Ras homolog family member D (Rhod) in Rattus norvegicus

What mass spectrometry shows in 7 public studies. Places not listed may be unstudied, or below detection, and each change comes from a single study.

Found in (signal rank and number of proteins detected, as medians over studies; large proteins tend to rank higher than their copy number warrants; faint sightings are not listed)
kidney tubules | no. 2500 of 5900 (1 study)
glomerulus | no. 2700 of 6200 (1 study)
liver | no. 2400 of 4600 (3 studies, 2200 to 4200)
bone marrow mesenchymal stromal cells | no. 4800 of 7300 (1 study)
INS-1E cells | no. 6400 of 10000 (1 study)

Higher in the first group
1 day of differentiation vs undifferentiated myoblasts, in membrane-enriched fraction of rat L6 myoblast cell line differentiated into myotubes: 1.5-fold (n=3)

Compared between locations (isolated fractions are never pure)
membrane fraction vs total lysate, in Rattus norvegicus INS-1E cells: 2.3-fold higher (n=3)